gln-2 (Probable glutamine synthetase), Caenorhabditis elegans

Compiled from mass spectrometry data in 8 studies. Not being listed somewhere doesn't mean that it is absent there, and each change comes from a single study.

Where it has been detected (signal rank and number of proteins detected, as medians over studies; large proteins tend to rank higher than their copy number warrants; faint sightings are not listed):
- young adult | no. 1900 of 4900 (1 study)
- whole body | no. 2100 of 5000 (2 studies, 1500 to 2600)
- whole animal | no. 2300 of 4700 (2 studies, 2100 to 2500)

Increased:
- whole adult Caenorhabditis elegans worms fed E. coli HT115 | tif-1A RNAi vs control RNAi at adult day 12 | quantified only in tif-1A day 12 (n=5)

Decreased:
- whole Caenorhabditis elegans worms | ufd-3 mutant vs wild type | 1.9× (n=3)
- whole adult C. elegans worms | day 5 vs day 1 of adulthood, wild type | 2.3× (n=4)
- whole adult Caenorhabditis elegans worms fed E. coli HT115 | adult day 12 vs adult day 2, both control RNAi | quantified only in control day 2 (n=5)

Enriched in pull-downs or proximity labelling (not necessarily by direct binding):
- TurboID proximity-labelling pull-downs from adult Caenorhabditis elegans | TurboID::PRG-1 pull-down vs TurboID::PIE-1 3'UTR control | 9.7× (n=3)
- TurboID proximity-labelling pull-downs from adult Caenorhabditis elegans | TurboID::NPP-14 pull-down vs TurboID::PIE-1 3'UTR control | 7.8× (n=3)